# Os03g0710900 (Protein CASP), Oryza sativa

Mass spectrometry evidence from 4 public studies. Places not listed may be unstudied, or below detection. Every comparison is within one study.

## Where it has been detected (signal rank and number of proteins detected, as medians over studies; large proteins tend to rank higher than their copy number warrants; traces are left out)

• shoot [#1900 of 4300 (1 study)]
• shoot (Oryza sativa with Rhizoctonia solani) [#2100 of 4300 (1 study)]
• seed [#3000 of 6000 (1 study)]
• leaf [#4100 of 7500 (3 studies, 2700 to 4900)]

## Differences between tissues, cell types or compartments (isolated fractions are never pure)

• seed vs leaf, in Oryza sativa: 1.8-fold higher (n=3)